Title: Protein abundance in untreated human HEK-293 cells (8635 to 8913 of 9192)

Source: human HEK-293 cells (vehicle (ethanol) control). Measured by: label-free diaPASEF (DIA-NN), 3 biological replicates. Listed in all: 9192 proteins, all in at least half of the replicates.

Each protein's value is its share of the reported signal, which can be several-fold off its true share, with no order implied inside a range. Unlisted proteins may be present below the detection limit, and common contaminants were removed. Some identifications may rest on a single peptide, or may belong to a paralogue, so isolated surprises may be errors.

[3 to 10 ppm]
- A2ML1 – Alpha-2-macroglobulin-like protein 1
- ABCD4 – Lysosomal cobalamin transporter ABCD4
- ABHD17A – Alpha/beta hydrolase domain-containing protein 17A
- ABHD18 – Protein ABHD18
- ADAM22 – Disintegrin and metalloproteinase domain-containing protein 22
- AGO4 – Protein argonaute-4
- AKNA – Microtubule organization protein AKNA
- ALX1 – ALX homeobox protein 1
- AMOTL2 – Angiomotin-like protein 2
- ANKRD63 – Ankyrin repeat domain-containing protein 63
- APLF – Aprataxin and PNK-like factor
- ARHGAP32 – Rho GTPase-activating protein 32
- ARHGAP33 – Rho GTPase-activating protein 33
- ARHGAP42 – Rho GTPase-activating protein 42
- ASTN1 – Astrotactin-1
- ATPSCKMT – ATP synthase subunit C lysine N-methyltransferase
- BACH2 – Transcription regulator protein BACH2
- BIN1 – Myc box-dependent-interacting protein 1
- BLTP1 – Bridge-like lipid transfer protein family member 1
- BMP7 – Bone morphogenetic protein 7
- BMPR2 – Bone morphogenetic protein receptor type-2
- BRWD3 – Bromodomain and WD repeat-containing protein 3
- BTG2 – Protein BTG2
- C19orf44 – Uncharacterized protein C19orf44
- CASZ1 – Zinc finger protein castor homolog 1
- CBLL2 – E3 ubiquitin-protein ligase CBLL2
- CCDC73 – Coiled-coil domain-containing protein 73
- CCDC82 – Coiled-coil domain-containing protein 82
- CCDC9B – Coiled-coil domain-containing protein 9B
- CCNYL1 – Cyclin-Y-like protein 1
- CCSER2 – Serine-rich coiled-coil domain-containing protein 2
- CDC25B – M-phase inducer phosphatase 2
- CERCAM – Inactive glycosyltransferase 25 family member 3
- CHN2 – Beta-chimaerin
- CHST7 – Carbohydrate sulfotransferase 7
- CMTM8 – CKLF-like MARVEL transmembrane domain-containing protein 8
- COL25A1 – Collagen alpha-1(XXV) chain
- COQ10B – Coenzyme Q-binding protein COQ10 homolog B, mitochondrial
- CRIM1 – Cysteine-rich motor neuron 1 protein
- DCAF17 – DDB1- and CUL4-associated factor 17
- DCBLD2 – Discoidin, CUB and LCCL domain-containing protein 2
- DDR1 – Epithelial discoidin domain-containing receptor 1
- DEPDC1 – DEP domain-containing protein 1A
- DGKQ – Diacylglycerol kinase theta
- DLC1 – Rho GTPase-activating protein 7
- DLX1 – Homeobox protein DLX-1
- DMTF1 – Cyclin-D-binding Myb-like transcription factor 1
- DNAJC18 – DnaJ homolog subfamily C member 18
- DOCK8 – Dedicator of cytokinesis protein 8
- DUSP19 – Dual specificity protein phosphatase 19
- DZIP1 – Cilium assembly protein DZIP1
- E2F1 – Transcription factor E2F1
- E2F7 – Transcription factor E2F7
- EBF2 – Transcription factor COE2
- EDIL3 – EGF-like repeat and discoidin I-like domain-containing protein 3
- EFNA5 – Ephrin-A5
- ELAPOR2 – Endosome/lysosome-associated apoptosis and autophagy regulator family member 2
- ELL2 – RNA polymerase II elongation factor ELL2
- EN2 – Homeobox protein engrailed-2
- ERAP2 – Endoplasmic reticulum aminopeptidase 2
- ESCO1 – N-acetyltransferase ESCO1
- ETAA1 – Ewing's tumor-associated antigen 1
- ETV3 – ETS translocation variant 3
- F2R – Proteinase-activated receptor 1
- FAHD2B – Oxaloacetate tautomerase FAHD2B, mitochondrial
- FAM161A – Protein FAM161A
- FBXO6 – F-box only protein 6
- FEZ1 – Fasciculation and elongation protein zeta-1
- FHOD3 – FH1/FH2 domain-containing protein 3
- FLT4 – Vascular endothelial growth factor receptor 3
- FN1 – Fibronectin
- FOXN3 – Forkhead box protein N3
- FRAS1 – Extracellular matrix organizing protein FRAS1
- FRAT2 – GSK-3-binding protein FRAT2
- FZD8 – Frizzled-8
- GAS8 – Dynein regulatory complex subunit 4
- GATM – Glycine amidinotransferase, mitochondrial
- GCH1 – GTP cyclohydrolase 1
- GK5 – Glycerol kinase 5
- GMCL1 – Germ cell-less protein-like 1
- GPC1 – Glypican-1
- GPC6 – Glypican-6
- GPM6A – Neuronal membrane glycoprotein M6-a
- GPRASP3 – G protein-coupled receptor associated sorting protein 3
- GPRC5B – G-protein coupled receptor family C group 5 member B
- GPRIN3 – G protein-regulated inducer of neurite outgrowth 3
- GRAMD2B – GRAM domain-containing protein 2B
- GRID1 – Glutamate receptor ionotropic, delta-1
- GXYLT2 – Glucoside xylosyltransferase 2
- HELQ – Helicase POLQ-like
- HEXD – Hexosaminidase D
- HINFP – Histone H4 transcription factor
- HMGXB3 – HMG domain-containing protein 3
- HOXA9 – Homeobox protein Hox-A9
- HOXD8 – Homeobox protein Hox-D8
- HPDL – 4-hydroxyphenylpyruvate dioxygenase-like protein
- HPSE – Heparanase
- HYAL2 – Hyaluronidase-2
- ICAM5 – Intercellular adhesion molecule 5
- ID1 – DNA-binding protein inhibitor ID-1
- ID2 – DNA-binding protein inhibitor ID-2
- IGF1 – Insulin-like growth factor 1
- IGFBPL1 – Insulin-like growth factor-binding protein-like 1
- IMMP2L – Mitochondrial inner membrane protease subunit 2
- ING4 – Inhibitor of growth protein 4
- INTS6L – Integrator complex subunit 6-like
- IPP – Actin-binding protein IPP
- ITGB8 – Integrin beta-8
- KBTBD8 – Kelch repeat and BTB domain-containing protein 8
- KCTD18 – BTB/POZ domain-containing protein KCTD18
- KDM6B – Lysine-specific demethylase 6B
- LGR4 – Leucine-rich repeat-containing G-protein coupled receptor 4
- LHX2 – LIM/homeobox protein Lhx2
- LHX4 – LIM/homeobox protein Lhx4
- LNX2 – Ligand of Numb protein X 2
- LPAR2 – Lysophosphatidic acid receptor 2
- LTBP4 – Latent-transforming growth factor beta-binding protein 4
- MAGEF1 – Melanoma-associated antigen F1
- MANBAL – Protein MANBAL
- MAP3K15 – Mitogen-activated protein kinase kinase kinase 15
- MBP – Myelin basic protein
- MDM2 – E3 ubiquitin-protein ligase Mdm2
- MERTK – Tyrosine-protein kinase Mer
- MFSD14B – Hippocampus abundant transcript-like protein 1
- MFSD4B – Sodium-dependent glucose transporter 1
- MFSD5 – Molybdate-anion transporter
- MICB – MHC class I polypeptide-related sequence B
- MICU3 – Calcium uptake protein 3, mitochondrial
- MINDY2 – Ubiquitin carboxyl-terminal hydrolase MINDY-2
- MIPOL1 – Mirror-image polydactyly gene 1 protein
- MLKL – Mixed lineage kinase domain-like protein
- MSANTD3 – Myb/SANT-like DNA-binding domain-containing protein 3
- MSANTD4 – Myb/SANT-like DNA-binding domain-containing protein 4
- MSX1 – Homeobox protein MSX-1
- MTMR8 – Phosphatidylinositol-3,5-bisphosphate 3-phosphatase MTMR8
- MTRF1 – Peptide chain release factor 1, mitochondrial
- MUTYH – Adenine DNA glycosylase
- MYLK – Myosin light chain kinase, smooth muscle
- MYORG – Myogenesis-regulating glycosidase
- NAGPA – N-acetylglucosamine-1-phosphodiester alpha-N-acetylglucosaminidase
- NAV2 – Neuron navigator 2
- NDST2 – Bifunctional heparan sulfate N-deacetylase/N-sulfotransferase 2
- NHLRC3 – NHL repeat-containing protein 3
- NIPA1 – Magnesium transporter NIPA1
- NKD2 – Protein naked cuticle homolog 2
- NME5 – Nucleoside diphosphate kinase homolog 5
- NMES1 – Normal mucosa of esophagus-specific gene 1 protein
- NPHP4 – Nephrocystin-4
- NR1H2 – Oxysterols receptor LXR-beta
- NXPE3 – NXPE family member 3
- NXPH4 – Neurexophilin-4
- OSER1 – Oxidative stress-responsive serine-rich protein 1
- OTUB2 – Ubiquitin thioesterase OTUB2
- P2RX4 – P2X purinoceptor 4
- PATJ – InaD-like protein
- PCDH10 – Protocadherin-10
- PCDH7 – Protocadherin-7
- PCSK1N – ProSAAS
- PER1 – Period circadian protein homolog 1
- PEX10 – Peroxisome biogenesis factor 10
- PEX2 – Peroxisome biogenesis factor 2
- PGBD5 – PiggyBac transposable element-derived protein 5
- PHF20 – PHD finger protein 20
- PIP4P2 – Type 2 phosphatidylinositol 4,5-bisphosphate 4-phosphatase
- PIPSL – Putative PIP5K1A and PSMD4-like protein
- PLAUR – Urokinase plasminogen activator surface receptor
- PLCL1 – Inactive phospholipase C-like protein 1
- PLPP1 – Phospholipid phosphatase 1
- PLSCR1 – Phospholipid scramblase 1
- PMS2CL – Protein PMS2CL
- PODN – Podocan
- POLM – DNA-directed DNA/RNA polymerase mu
- PPP1R16A – Protein phosphatase 1 regulatory subunit 16A
- PPP2R3A – Serine/threonine-protein phosphatase 2A regulatory subunit B'' subunit alpha
- PRDM6 – Putative histone-lysine N-methyltransferase PRDM6
- PREX1 – Phosphatidylinositol 3,4,5-trisphosphate-dependent Rac exchanger 1 protein
- PTPDC1 – Protein tyrosine phosphatase domain-containing protein 1
- PVALB – Parvalbumin alpha
- PXMP4 – Peroxisomal membrane protein 4
- QSOX1 – Sulfhydryl oxidase 1
- RAB11FIP4 – Rab11 family-interacting protein 4
- RALGDS – Ral guanine nucleotide dissociation stimulator
- RBKS – Ribokinase
- RBM11 – Splicing regulator RBM11
- RBM48 – RNA-binding protein 48
- REST – RE1-silencing transcription factor
- REV3L – DNA polymerase zeta catalytic subunit
- RFX7 – DNA-binding protein RFX7
- RINL – Ras and Rab interactor-like protein
- RNF135 – E3 ubiquitin-protein ligase RNF135
- RNF166 – E3 ubiquitin-protein ligase RNF166
- RNF168 – E3 ubiquitin-protein ligase RNF168
- RNFT2 – E3 ubiquitin-protein ligase RNFT2
- RTKN2 – Rhotekin-2
- RUBCN – Run domain Beclin-1-interacting and cysteine-rich domain-containing protein
- RUSC2 – AP-4 complex accessory subunit RUSC2
- S100A1 – Protein S100-A1
- S1PR2 – Sphingosine 1-phosphate receptor 2
- SANBR – SANT and BTB domain regulator of class switch recombination
- SAYSD1 – SAYSvFN domain-containing protein 1
- SERTAD4 – SERTA domain-containing protein 4
- SEZ6L2 – Seizure 6-like protein 2
- SH3RF3 – E3 ubiquitin-protein ligase SH3RF3
- SHISA2 – Protein shisa-2 homolog
- SHQ1 – Protein SHQ1 homolog
- SIRT7 – NAD-dependent protein deacetylase sirtuin-7
- SIVA1 – Apoptosis regulatory protein Siva
- SLC25A38 – Mitochondrial glycine transporter
- SLC25A42 – Mitochondrial coenzyme A transporter SLC25A42
- SLC29A3 – Equilibrative nucleoside transporter 3
- SLC35G2 – Solute carrier family 35 member G2
- SLF1 – SMC5-SMC6 complex localization factor protein 1
- SMIM7 – Small integral membrane protein 7
- SMO – Protein smoothened
- SNAP25 – Synaptosomal-associated protein 25
- SORBS2 – Sorbin and SH3 domain-containing protein 2
- SRCIN1 – SRC kinase signaling inhibitor 1
- ST3GAL2 – CMP-N-acetylneuraminate-beta-galactosamide-alpha-2,3-sialyltransferase 2
- STARD4 – StAR-related lipid transfer protein 4
- STK16 – Serine/threonine-protein kinase 16
- SYPL2 – Synaptophysin-like protein 2
- TAF13 – Transcription initiation factor TFIID subunit 13
- TBC1D12 – TBC1 domain family member 12
- TBX2 – T-box transcription factor TBX2
- TCEAL5 – Transcription elongation factor A protein-like 5
- TENM3 – Teneurin-3
- TIGD2 – Tigger transposable element-derived protein 2
- TLE2 – Transducin-like enhancer protein 2
- TLR9 – Toll-like receptor 9
- TM7SF2 – Delta(14)-sterol reductase TM7SF2
- TMBIM4 – Protein lifeguard 4
- TMCO3 – Transmembrane and coiled-coil domain-containing protein 3
- TMCO4 – Transmembrane and coiled-coil domain-containing protein 4
- TMEM138 – Transmembrane protein 138
- TMEM143 – Transmembrane protein 143
- TMEM268 – Transmembrane protein 268
- TMEM44 – Transmembrane protein 44
- TMEM9B – Transmembrane protein 9B
- TMPPE – Transmembrane protein with metallophosphoesterase domain
- TPCN1 – Two pore channel protein 1
- TRAF5 – TNF receptor-associated factor 5
- TSPAN31 – Tetraspanin-31
- TTYH2 – Protein tweety homolog 2
- TUBD1 – Tubulin delta chain
- UBE2Q2 – Ubiquitin-conjugating enzyme E2 Q2
- UBIAD1 – UbiA prenyltransferase domain-containing protein 1
- ULK2 – Serine/threonine-protein kinase ULK2
- UNCX – Homeobox protein unc-4 homolog
- USP12 – Ubiquitin carboxyl-terminal hydrolase 12
- WIPF1 – WAS/WASL-interacting protein family member 1
- WNT5A – Protein Wnt-5a
- ZBTB8A – Zinc finger and BTB domain-containing protein 8A
- ZDHHC12 – Palmitoyltransferase ZDHHC12
- ZFAND2B – AN1-type zinc finger protein 2B
- ZFP90 – Zinc finger protein 90 homolog
- ZIC5 – Zinc finger protein ZIC 5
- ZMYM6 – Zinc finger MYM-type protein 6
- ZNF12 – Zinc finger protein 12
- ZNF142 – Zinc finger protein 142
- ZNF202 – Zinc finger protein 202
- ZNF211 – Zinc finger protein 211
- ZNF219 – Zinc finger protein 219
- ZNF229 – Zinc finger protein 229
- ZNF274 – Neurotrophin receptor-interacting factor homolog
- ZNF319 – Zinc finger protein 319
- ZNF343 – Zinc finger protein 343
- ZNF354A – Zinc finger protein 354A
- ZNF440 – Zinc finger protein 440
- ZNF501 – Zinc finger protein 501
- ZNF552 – Zinc finger protein 552
- ZNF607 – Zinc finger protein 607
- ZNF709 – Zinc finger protein 709
- ZNF746 – Zinc finger protein 746
- ZNF764 – Zinc finger protein 764
- ZNF765 – Zinc finger protein 765
- ZNF772 – Zinc finger protein 772
- ZNF776 – Zinc finger protein 776
- ZNF780A – Zinc finger protein 780A
- ZSCAN26 – Zinc finger and SCAN domain-containing protein 26